yes1 Tyrosine-protein kinase yes in Danio rerio

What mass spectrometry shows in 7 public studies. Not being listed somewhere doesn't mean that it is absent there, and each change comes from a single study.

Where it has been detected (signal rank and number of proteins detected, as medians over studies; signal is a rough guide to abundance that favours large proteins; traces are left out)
• retina: no. 660 of 1300 (1 study)
• larva: no. 1400 of 6000 (1 study)
• larval trunk: no. 1700 of 5700 (1 study)
• liver: no. 2000 of 5200 (1 study)
• embryo: no. 3000 of 7700 (1 study)
• sperm: no. 2400 of 4700 (1 study)
• PAC2 cells: no. 3700 of 6400 (1 study)